# ddt (D-dopachrome decarboxylase) in Danio rerio

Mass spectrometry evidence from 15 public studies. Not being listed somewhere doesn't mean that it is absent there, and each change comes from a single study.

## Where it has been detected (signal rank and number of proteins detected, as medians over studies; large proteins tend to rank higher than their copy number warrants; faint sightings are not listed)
- atrium  rank 440 of 5300 (1 study)
- ventricle  rank 430 of 5000 (1 study)
- liver  rank 420 of 3000 (2 studies, 410 to 440)
- PAC2 cells  rank 720 of 6400 (1 study)
- gastrointestinal tract  rank 470 of 1700 (1 study)
- heart  rank 460 of 1200 (1 study)
- larva  rank 1100 of 6000 (1 study)
- heart atrium  rank 410 of 830 (1 study)
- eye  rank 580 of 1700 (2 studies, 370 to 790)
- heart ventricle  rank 310 of 440 (1 study)
- endothelial cells  rank 940 of 2000 (1 study)
- larval trunk  rank 1900 of 5700 (1 study)
- sperm  rank 2000 of 4700 (1 study)

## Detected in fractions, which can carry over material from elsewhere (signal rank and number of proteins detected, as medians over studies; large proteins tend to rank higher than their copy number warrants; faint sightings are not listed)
- lens, cortex  rank 130 of 1600 (1 study)
- lens, nucleus  rank 150 of 1500 (1 study)

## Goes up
- zebrafish PAC2 embryonic cell line cultured cells; day 28 (late stationary phase) vs day 4 (early exponential phase): 2.1x (n=3)
- zebrafish PAC2 embryonic cell line cultured cells; day 18 (early stationary phase) vs day 7 (mid-exponential phase): 1.8x (n=3)